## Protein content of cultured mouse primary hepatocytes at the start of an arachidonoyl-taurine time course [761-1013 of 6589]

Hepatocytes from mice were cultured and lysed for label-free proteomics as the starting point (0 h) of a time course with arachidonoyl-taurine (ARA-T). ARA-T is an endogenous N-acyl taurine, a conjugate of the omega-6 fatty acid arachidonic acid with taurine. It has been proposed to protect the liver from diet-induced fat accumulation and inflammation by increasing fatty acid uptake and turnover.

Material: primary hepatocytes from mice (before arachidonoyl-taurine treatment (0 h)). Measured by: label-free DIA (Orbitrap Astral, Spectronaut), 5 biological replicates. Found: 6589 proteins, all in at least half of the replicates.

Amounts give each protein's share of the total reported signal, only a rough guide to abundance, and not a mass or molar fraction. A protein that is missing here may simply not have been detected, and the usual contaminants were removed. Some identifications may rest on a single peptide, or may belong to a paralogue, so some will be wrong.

| rank | gene | protein id | protein name | amount (%) |
| --- | --- | --- | --- | --- |
| 761 | Hnrnpdl | Q9Z130 | Heterogeneous nuclear ribonucleoprotein D-like | 0.018 |
| 762 | Scpep1 | Q920A5 | Retinoid-inducible serine carboxypeptidase | 0.017 |
| 763 | Elavl1 | P70372 | ELAV-like protein 1 | 0.017 |
| 764 | Srprb | P47758 | Signal recognition particle receptor subunit beta | 0.017 |
| 765 | Enpep | P16406 | Glutamyl aminopeptidase | 0.017 |
| 766 | Faah | O08914 | Fatty-acid amide hydrolase 1 | 0.017 |
| 767 | Macrod1 | Q922B1 | ADP-ribose glycohydrolase MACROD1 | 0.017 |
| 768 | Dnajc3 | Q91YW3 | DnaJ homolog subfamily C member 3 | 0.017 |
| 769 | Glo1 | Q9CPU0 | Lactoylglutathione lyase | 0.017 |
| 770 | Ccdc47 | Q9D024 | PAT complex subunit CCDC47 | 0.017 |
| 771 | Myl12b | Q3THE2 | Myosin regulatory light chain 12B | 0.017 |
| 772 | Rps10 | P63325 | Small ribosomal subunit protein eS10 | 0.017 |
| 773 | Tpm4 | Q6IRU2 | Tropomyosin alpha-4 chain | 0.017 |
| 774 | Picalm | Q7M6Y3 | Phosphatidylinositol-binding clathrin assembly protein | 0.017 |
| 775 | Rpl34 | Q9D1R9 | Large ribosomal subunit protein eL34 | 0.017 |
| 776 | Hao1 | Q9WU19 | 2-Hydroxyacid oxidase 1 | 0.017 |
| 777 | Efcc1 | Q9JJF6 | EF-hand and coiled-coil domain-containing protein 1 | 0.017 |
| 778 | Atad1 | Q9D5T0 | Outer mitochondrial transmembrane helix translocase | 0.017 |
| 779 | Nit1 | Q8VDK1 | Deaminated glutathione amidase | 0.017 |
| 780 | Sar1b | Q9CQC9 | Small COPII coat GTPase SAR1B | 0.017 |
| 781 | Arpc3 | Q9JM76 | Actin-related protein 2/3 complex subunit 3 | 0.017 |
| 782 | Slc38a3 | Q9DCP2 | Sodium-coupled neutral amino acid transporter 3 | 0.017 |
| 783 | Ywhaz | P63101 | 14-3-3 protein zeta/delta | 0.017 |
| 784 | Ywhab | Q9CQV8 | 14-3-3 protein beta/alpha | 0.017 |
| 785 | Sec63 | Q8VHE0 | Translocation protein SEC63 homolog | 0.017 |
| 786 | Hmgn5 | Q9JL35 | High mobility group nucleosome-binding domain-containing protein 5 | 0.017 |
| 787 | Ndufs8 | Q8K3J1 | NADH dehydrogenase [ubiquinone] iron-sulfur protein 8, mitochondrial | 0.017 |
| 788 | Auh | Q9JLZ3 | Methylglutaconyl-CoA hydratase, mitochondrial | 0.017 |
| 789 | Tmco1 | Q921L3 | Calcium load-activated calcium channel | 0.017 |
| 790 | Hdlbp | Q8VDJ3 | Vigilin | 0.017 |
| 791 | Lgmn | O89017 | Legumain | 0.016 |
| 792 | Gsr | P47791 | Glutathione reductase, mitochondrial | 0.016 |
| 793 | Ctnna1 | P26231 | Catenin alpha-1 | 0.016 |
| 794 | Tkfc | Q8VC30 | Triokinase/FMN cyclase | 0.016 |
| 795 | Rps11 | P62281 | Small ribosomal subunit protein uS17 | 0.016 |
| 796 | Rps9 | Q6ZWN5 | Small ribosomal subunit protein uS4 | 0.016 |
| 797 | Bnip3 | O55003 | BCL2/adenovirus E1B 19 kDa protein-interacting protein 3 | 0.016 |
| 798 | Tmed7 | D3YZZ5 | Transmembrane emp24 domain-containing protein 7 | 0.016 |
| 799 | Iigp1c | Q3UED7 | Interferon inducible GTPase 1C | 0.016 |
| 800 | Tkt | P40142 | Transketolase | 0.016 |
| 801 | Hm13 | Q9D8V0 | Signal peptide peptidase | 0.016 |
| 802 | Rplp1 | P47955 | Large ribosomal subunit protein P1 | 0.016 |
| 803 | Pygl | Q9ET01 | Glycogen phosphorylase, liver form | 0.016 |
| 804 | Vkorc1 | Q9CRC0 | Vitamin K epoxide reductase complex subunit 1 | 0.016 |
| 805 | Serpina3m | Q03734 | Serine protease inhibitor A3M | 0.016 |
| 806 | Cp | Q61147 | Ceruloplasmin | 0.016 |
| 807 | Lamp1 | P11438 | Lysosome-associated membrane glycoprotein 1 | 0.016 |
| 808 | Stbd1 | Q8C7E7 | Starch-binding domain-containing protein 1 | 0.016 |
| 809 | Fdxr | Q61578 | NADPH:adrenodoxin oxidoreductase, mitochondrial | 0.016 |
| 810 | Saa3 | P04918 | Serum amyloid A-3 protein | 0.016 |
| 811 | Gstt1 | Q64471 | Glutathione S-transferase theta-1 | 0.016 |
| 812 | Itgb1 | P09055 | Integrin beta-1 | 0.016 |
| 813 | Cisd3 | B1AR13 | CDGSH iron-sulfur domain-containing protein 3, mitochondrial | 0.016 |
| 814 | Dnaja3 | Q99M87 | DnaJ homolog subfamily A member 3, mitochondrial | 0.016 |
| 815 | Rpl8 | P62918 | Large ribosomal subunit protein uL2 | 0.016 |
| 816 | Anxa5 | P48036 | Annexin A5 | 0.016 |
| 817 | Rpl13a | P19253 | Large ribosomal subunit protein uL13 | 0.016 |
| 818 | Snrpg | P62309 | Small nuclear ribonucleoprotein G | 0.016 |
| 819 | Tmed4 | Q8R1V4 | Transmembrane emp24 domain-containing protein 4 | 0.016 |
| 820 | Gnai2 | P08752 | Guanine nucleotide-binding protein G(i) subunit alpha-2 | 0.016 |
| 821 | Opa1 | P58281 | Dynamin-like GTPase OPA1, mitochondrial | 0.016 |
| 822 | Nipsnap3b | Q9CQE1 | Protein NipSnap homolog 3B | 0.016 |
| 823 | Cyp51a1 | Q8K0C4 | Lanosterol 14-alpha demethylase | 0.016 |
| 824 | Safb | D3YXK2 | Scaffold attachment factor B1 | 0.016 |
| 825 | Slc3a2 | P10852 | Amino acid transporter heavy chain SLC3A2 | 0.016 |
| 826 | Tm7sf2 | Q71KT5 | Delta(14)-sterol reductase TM7SF2 | 0.016 |
| 827 | Cct3 | P80318 | T-complex protein 1 subunit gamma | 0.016 |
| 828 | Mtx1 | P47802 | Metaxin-1 | 0.016 |
| 829 | Mt1 | P02802 | Metallothionein-1 | 0.016 |
| 830 | Thrap3 | Q569Z6 | Thyroid hormone receptor-associated protein 3 | 0.016 |
| 831 | Timm50 | Q9D880 | Mitochondrial import inner membrane translocase subunit TIM50 | 0.016 |
| 832 | Afg3l2 | Q8JZQ2 | Mitochondrial inner membrane m-AAA protease component AFG3L2 | 0.016 |
| 833 | Cox7b | P56393 | Cytochrome c oxidase subunit 7B, mitochondrial | 0.016 |
| 834 | Pzp | Q61838 | Pregnancy zone protein | 0.016 |
| 835 | Mat2a | Q3THS6 | S-adenosylmethionine synthase isoform type-2 | 0.016 |
| 836 | Dhcr7 | O88455 | 7-dehydrocholesterol reductase | 0.016 |
| 837 | Dazap1 | Q9JII5 | DAZ-associated protein 1 | 0.016 |
| 838 | Ap2m1 | P84091 | AP-2 complex subunit mu | 0.015 |
| 839 | Dnajc11 | Q5U458 | DnaJ homolog subfamily C member 11 | 0.015 |
| 840 | Akr1a1 | Q9JII6 | Aldo-keto reductase family 1 member A1 | 0.015 |
| 841 | Cbr1 | P48758 | Carbonyl reductase [NADPH] 1 | 0.015 |
| 842 | Rpl15 | Q9CZM2 | Large ribosomal subunit protein eL15 | 0.015 |
| 843 | Rps7 | P62082 | Small ribosomal subunit protein eS7 | 0.015 |
| 844 | Tmpo | Q61033 | Lamina-associated polypeptide 2, isoforms alpha/zeta | 0.015 |
| 845 | Tmbim6 | Q9D2C7 | Bax inhibitor 1 | 0.015 |
| 846 | Ppl | Q9R269 | Periplakin | 0.015 |
| 847 | Cyp3a41a | Q9JMA7 | Cytochrome P450 3A41 | 0.015 |
| 848 | Acat2 | Q8CAY6 | Acetyl-CoA acetyltransferase, cytosolic | 0.015 |
| 849 | Haao | Q78JT3 | 3-hydroxyanthranilate 3,4-dioxygenase | 0.015 |
| 850 | Ddx21 | Q9JIK5 | Nucleolar RNA helicase 2 | 0.015 |
| 851 | Plpbp | Q9Z2Y8 | Pyridoxal phosphate homeostasis protein | 0.015 |
| 852 | Sult1a1 | P52840 | Sulfotransferase 1A1 | 0.015 |
| 853 | Gphn | Q8BUV3 | Gephyrin | 0.015 |
| 854 | H1-5 | P43276 | Histone H1.5 | 0.015 |
| 855 | Lgals3bp | Q07797 | Galectin-3-binding protein | 0.015 |
| 856 | Hnrnpul2 | Q00PI9 | Heterogeneous nuclear ribonucleoprotein U-like protein 2 | 0.015 |
| 857 | Ewsr1 | Q61545 | RNA-binding protein EWS | 0.015 |
| 858 | Srsf4 | Q8VE97 | Serine/arginine-rich splicing factor 4 | 0.015 |
| 859 | Nono | Q99K48 | Non-POU domain-containing octamer-binding protein | 0.015 |
| 860 | Rer1 | Q9CQU3 | Protein RER1 | 0.015 |
| 861 | Ugt1a9 | Q62452 | UDP-glucuronosyltransferase 1A9 | 0.015 |
| 862 | Kpnb1 | P70168 | Importin subunit beta-1 | 0.015 |
| 863 | Ctsa | P16675 | Lysosomal protective protein | 0.015 |
| 864 | Man2b1 | O09159 | Lysosomal alpha-mannosidase | 0.015 |
| 865 | Rab14 | Q91V41 | Ras-related protein Rab-14 | 0.015 |
| 866 | Aldh1a7 | O35945 | Aldehyde dehydrogenase, cytosolic 1 | 0.015 |
| 867 | Pcyox1 | Q9CQF9 | Prenylcysteine oxidase 1 | 0.015 |
| 868 | Pcbd1 | P61458 | Pterin-4-alpha-carbinolamine dehydratase | 0.014 |
| 869 | Lactb | Q9EP89 | Serine beta-lactamase-like protein LACTB, mitochondrial | 0.014 |
| 870 | Pnpt1 | Q8K1R3 | Polyribonucleotide nucleotidyltransferase 1, mitochondrial | 0.014 |
| 871 | Rps26 | P62855 | Small ribosomal subunit protein eS26 | 0.014 |
| 872 | Rack1 | P68040 | Small ribosomal subunit protein RACK1 | 0.014 |
| 873 | Cct4 | P80315 | T-complex protein 1 subunit delta | 0.014 |
| 874 | Emc7 | Q9EP72 | Endoplasmic reticulum membrane protein complex subunit 7 | 0.014 |
| 875 | Ctnnd1 | P30999 | Catenin delta-1 | 0.014 |
| 876 | Actr2 | P61161 | Actin-related protein 2 | 0.014 |
| 877 | Ptrh2 | Q8R2Y8 | Peptidyl-tRNA hydrolase 2, mitochondrial | 0.014 |
| 878 | Cct8 | P42932 | T-complex protein 1 subunit theta | 0.014 |
| 879 | Snrnp70 | Q62376 | U1 small nuclear ribonucleoprotein 70 kDa | 0.014 |
| 880 | Acad10 | Q8K370 | Acyl-CoA dehydrogenase family member 10 | 0.014 |
| 881 | Slc25a12 | Q8BH59 | Electrogenic aspartate/glutamate antiporter SLC25A12, mitochondrial | 0.014 |
| 882 | Scarb1 | Q61009 | Scavenger receptor class B member 1 | 0.014 |
| 883 | Tmed5 | Q9CXE7 | Transmembrane emp24 domain-containing protein 5 | 0.014 |
| 884 | Mtx2 | O88441 | Metaxin-2 | 0.014 |
| 885 | Actn1 | Q7TPR4 | Alpha-actinin-1 | 0.014 |
| 886 | Acnat1 | A2AKK5 | Acyl-coenzyme A amino acid N-acyltransferase 1 | 0.014 |
| 887 | Ndufaf2 | Q59J78 | NADH dehydrogenase [ubiquinone] 1 alpha subcomplex assembly factor 2 | 0.014 |
| 888 | Serpina3k | P07759 | Serine protease inhibitor A3K | 0.014 |
| 889 | Cd81 | P35762 | CD81 antigen | 0.014 |
| 890 | Asph | Q8BSY0 | Aspartyl/asparaginyl beta-hydroxylase | 0.014 |
| 891 | Tor1aip2 | Q8BYU6 | Torsin-1A-interacting protein 2 | 0.014 |
| 892 | Rps15 | P62843 | Small ribosomal subunit protein uS19 | 0.014 |
| 893 | Iyd | Q9DCX8 | Iodotyrosine deiodinase 1 | 0.014 |
| 894 | Snrpd3 | P62320 | Small nuclear ribonucleoprotein Sm D3 | 0.014 |
| 895 | Cyp2a4 | P15392 | Cytochrome P450 2A4 | 0.014 |
| 896 | Actr3 | Q99JY9 | Actin-related protein 3 | 0.014 |
| 897 | Timm44 | O35857 | Mitochondrial import inner membrane translocase subunit TIM44 | 0.014 |
| 898 | Atl2 | Q6PA06 | Atlastin-2 | 0.014 |
| 899 | Glrx5 | Q80Y14 | Glutaredoxin-related protein 5, mitochondrial | 0.014 |
| 900 | Rpl28 | P41105 | Large ribosomal subunit protein eL28 | 0.014 |
| 901 | Pfn1 | P62962 | Profilin-1 | 0.014 |
| 902 | Kgd4 | Q9CQX8 | Alpha-ketoglutarate dehydrogenase component 4 | 0.014 |
| 903 | Sec22b | O08547 | Vesicle-trafficking protein SEC22b | 0.014 |
| 904 | Capzb | P47757 | F-actin-capping protein subunit beta | 0.014 |
| 905 | Actr1b | Q8R5C5 | Beta-centractin | 0.014 |
| 906 | Ctnnb1 | Q02248 | Catenin beta-1 | 0.014 |
| 907 | Cyp4f14 | Q9EP75 | Leukotriene-B4 omega-hydroxylase 3 | 0.014 |
| 908 | Hdhd5 | Q91WM2 | Haloacid dehalogenase-like hydrolase domain-containing 5 | 0.014 |
| 909 | Rab1b | Q9D1G1 | Ras-related protein Rab-1B | 0.014 |
| 910 | Mia3 | Q8BI84 | Transport and Golgi organization protein 1 homolog | 0.014 |
| 911 | Myo1b | P46735 | Unconventional myosin-Ib | 0.014 |
| 912 | Dlg1 | Q811D0 | Disks large homolog 1 | 0.013 |
| 913 | Cmas | Q99KK2 | N-acylneuraminate cytidylyltransferase | 0.013 |
| 914 | Lin7a | Q8JZS0 | Protein lin-7 homolog A | 0.013 |
| 915 | Eif5a | P63242 | Eukaryotic translation initiation factor 5A-1 | 0.013 |
| 916 | Capza2 | P47754 | F-actin-capping protein subunit alpha-2 | 0.013 |
| 917 | Scarb2 | O35114 | Lysosome membrane protein 2 | 0.013 |
| 918 | Dpp7 | Q9ET22 | Dipeptidyl peptidase 2 | 0.013 |
| 919 | Alyref | O08583 | THO complex subunit 4 | 0.013 |
| 920 | Sf3b3 | Q921M3 | Splicing factor 3B subunit 3 | 0.013 |
| 921 | Pabpn1 | Q8CCS6 | Polyadenylate-binding protein 2 | 0.013 |
| 922 | Msh6 | P54276 | DNA mismatch repair protein Msh6 | 0.013 |
| 923 | Pbld2 | Q9CXN7 | Phenazine biosynthesis-like domain-containing protein 2 | 0.013 |
| 924 | Acsm3 | Q3UNX5 | Acyl-coenzyme A synthetase ACSM3, mitochondrial | 0.013 |
| 925 | Rps21 | Q9CQR2 | Small ribosomal subunit protein eS21 | 0.013 |
| 926 | Agl | F8VPN4 | Glycogen debranching enzyme | 0.013 |
| 927 | Ctsl | P06797 | Procathepsin L | 0.013 |
| 928 | Ces2g | E9PV38 | Carboxylic ester hydrolase | 0.013 |
| 929 | Lrp1 | Q91ZX7 | Prolow-density lipoprotein receptor-related protein 1 | 0.013 |
| 930 | Spr | Q64105 | Sepiapterin reductase | 0.013 |
| 931 | Selenbp1 | P17563 | Methanethiol oxidase | 0.013 |
| 932 | Naxd | Q9CZ42 | ATP-dependent (S)-NAD(P)H-hydrate dehydratase | 0.013 |
| 933 | Htatip2 | Q9Z2G9 | Protein HTATIP2 | 0.013 |
| 934 | Coq7 | P97478 | NADPH-dependent 3-demethoxyubiquinone 3-hydroxylase, mitochondrial | 0.013 |
| 935 | Acp6 | Q8BP40 | Lysophosphatidic acid phosphatase type 6 | 0.013 |
| 936 | Pttg1ip | Q8R143 | Pituitary tumor-transforming gene 1 protein-interacting protein | 0.013 |
| 937 | Nolc1 | E9Q5C9 | Nucleolar and coiled-body phosphoprotein 1 | 0.013 |
| 938 | Preb | Q9WUQ2 | Guanine nucleotide-exchange factor SEC12 | 0.013 |
| 939 | Faf2 | Q3TDN2 | FAS-associated factor 2 | 0.013 |
| 940 | Rps17 | P63276 | Small ribosomal subunit protein eS17 | 0.013 |
| 941 | Tm9sf3 | Q9ET30 | Transmembrane 9 superfamily member 3 | 0.013 |
| 942 | Kif1a | P33173 | Kinesin-like protein KIF1A | 0.013 |
| 943 | Aldh8a1 | Q8BH00 | 2-aminomuconic semialdehyde dehydrogenase | 0.013 |
| 944 | Slc26a1 | P58735 | Sulfate anion transporter 1 | 0.013 |
| 945 | Rps15a | P62245 | Small ribosomal subunit protein uS8 | 0.013 |
| 946 | Mydgf | Q9CPT4 | Myeloid-derived growth factor | 0.013 |
| 947 | Sqstm1 | Q64337 | Sequestosome-1 | 0.013 |
| 948 | Fasn | P19096 | Fatty acid synthase | 0.013 |
| 949 | Pbld1 | Q9DCG6 | Phenazine biosynthesis-like domain-containing protein 1 | 0.013 |
| 950 | Ppt1 | O88531 | Palmitoyl-protein thioesterase 1 | 0.013 |
| 951 | Clpx | Q9JHS4 | ATP-dependent clpX-like chaperone, mitochondrial | 0.013 |
| 952 | Rpl29 | P47915 | Large ribosomal subunit protein eL29 | 0.013 |
| 953 | Micos13 | Q8R404 | MICOS complex subunit MIC13 | 0.013 |
| 954 | Mocs1 | Q5RKZ7 | Molybdenum cofactor biosynthesis protein 1 | 0.013 |
| 955 | Htra2 | Q9JIY5 | Serine protease HTRA2, mitochondrial | 0.013 |
| 956 | Prpf8 | Q99PV0 | Pre-mRNA-processing-splicing factor 8 | 0.013 |
| 957 | Ywhae | P62259 | 14-3-3 protein epsilon | 0.013 |
| 958 | Sap18 | O55128 | Histone deacetylase complex subunit SAP18 | 0.013 |
| 959 | Hmga1 | P17095 | High mobility group protein HMG-I/HMG-Y | 0.013 |
| 960 | Hdhd3 | Q9CYW4 | Haloacid dehalogenase-like hydrolase domain-containing protein 3 | 0.013 |
| 961 | Hnrnpr | Q8VHM5 | Heterogeneous nuclear ribonucleoprotein Q | 0.013 |
| 962 | Flna | Q8BTM8 | Filamin-A | 0.013 |
| 963 | Clta | O08585 | Clathrin light chain A | 0.013 |
| 964 | Enpp1 | P06802 | Ectonucleotide pyrophosphatase/phosphodiesterase family member 1 | 0.012 |
| 965 | Nup85 | Q8R480 | Nuclear pore complex protein Nup85 | 0.012 |
| 966 | Ndrg2 | Q9QYG0 | Protein NDRG2 | 0.012 |
| 967 | Lrpap1 | P55302 | Alpha-2-macroglobulin receptor-associated protein | 0.012 |
| 968 | Rab2a | P53994 | Ras-related protein Rab-2A | 0.012 |
| 969 | Timm10 | P62073 | Mitochondrial import inner membrane translocase subunit Tim10 | 0.012 |
| 970 | Rab18 | P35293 | Ras-related protein Rab-18 | 0.012 |
| 971 | Ssbp1 | Q9CYR0 | Single-stranded DNA-binding protein, mitochondrial | 0.012 |
| 972 | Slc22a30 | Q96LX3 | Solute carrier family 22, member 30 | 0.012 |
| 973 | Rps16 | P14131 | Small ribosomal subunit protein uS9 | 0.012 |
| 974 | Gfm1 | Q8K0D5 | Elongation factor G, mitochondrial | 0.012 |
| 975 | Arpc4 | P59999 | Actin-related protein 2/3 complex subunit 4 | 0.012 |
| 976 | Sntb1 | Q99L88 | Beta-1-syntrophin | 0.012 |
| 977 | Sf3b2 | Q3UJB0 | Splicing factor 3B subunit 2 | 0.012 |
| 978 | Epb41 | P48193 | Protein 4.1 | 0.012 |
| 979 | Pxmp4 | Q9JJW0 | Peroxisomal membrane protein 4 | 0.012 |
| 980 | Uggt1 | Q6P5E4 | UDP-glucose:glycoprotein glucosyltransferase 1 | 0.012 |
| 981 | Ncln | Q8VCM8 | BOS complex subunit NCLN | 0.012 |
| 982 | Rras2 | P62071 | Ras-related protein R-Ras2 | 0.012 |
| 983 | Naga | Q9QWR8 | Alpha-N-acetylgalactosaminidase | 0.012 |
| 984 | Pah | P16331 | Phenylalanine-4-hydroxylase | 0.012 |
| 985 | Mthfd1 | Q922D8 | C-1-tetrahydrofolate synthase, cytoplasmic | 0.012 |
| 986 | Srrm2 | Q8BTI8 | Serine/arginine repetitive matrix protein 2 | 0.012 |
| 987 | Rpl10 | Q6ZWV3 | Large ribosomal subunit protein uL16 | 0.012 |
| 988 | Tmem14c | Q9CQN6 | Transmembrane protein 14C | 0.012 |
| 989 | Asah1 | Q9WV54 | Acid ceramidase | 0.012 |
| 990 | Rpl18 | P35980 | Large ribosomal subunit protein eL18 | 0.012 |
| 991 | Pcbd2 | Q9CZL5 | Pterin-4-alpha-carbinolamine dehydratase 2 | 0.012 |
| 992 | Acin1 | Q9JIX8 | Apoptotic chromatin condensation inducer in the nucleus | 0.012 |
| 993 | Cth | Q8VCN5 | Cystathionine gamma-lyase | 0.012 |
| 994 | Sarnp | Q9D1J3 | SAP domain-containing ribonucleoprotein | 0.012 |
| 995 | Txndc12 | Q9CQU0 | Thioredoxin domain-containing protein 12 | 0.012 |
| 996 | Srrt | Q99MR6 | Serrate RNA effector molecule homolog | 0.012 |
| 997 | Tmem126a | Q9D8Y1 | Transmembrane protein 126A | 0.012 |
| 998 | Park7 | Q99LX0 | Parkinson disease protein 7 homolog | 0.012 |
| 999 | Hsp90aa1 | P07901 | Heat shock protein HSP 90-alpha | 0.012 |
| 1000 | Ap2a2 | P17427 | AP-2 complex subunit alpha-2 | 0.012 |
| 1001 | Vcl | Q64727 | Vinculin | 0.012 |
| 1002 | Atp6v1a | P50516 | V-type proton ATPase catalytic subunit A | 0.012 |
| 1003 | Nfs1 | Q9Z1J3 | Cysteine desulfurase | 0.012 |
| 1004 | Mpdu1 | Q9R0Q9 | Mannose-P-dolichol utilization defect 1 protein | 0.012 |
| 1005 | Psme1 | P97371 | Proteasome activator complex subunit 1 | 0.012 |
| 1006 | Ndufb1 | P0DN34 | NADH dehydrogenase [ubiquinone] 1 beta subcomplex subunit 1 | 0.012 |
| 1007 | Prxl2a | Q9CYH2 | Peroxiredoxin-like 2A | 0.012 |
| 1008 | Coq6 | Q8R1S0 | Ubiquinone biosynthesis monooxygenase COQ6, mitochondrial | 0.012 |
| 1009 | Selenof | Q9ERR7 | Selenoprotein F | 0.012 |
| 1010 | Tmed2 | Q9R0Q3 | Transmembrane emp24 domain-containing protein 2 | 0.012 |
| 1011 | Gba1 | P17439 | Lysosomal acid glucosylceramidase | 0.012 |
| 1012 | Sec23a | Q01405 | Protein transport protein Sec23A | 0.012 |
| 1013 | Lcp1 | Q61233 | Plastin-2 | 0.012 |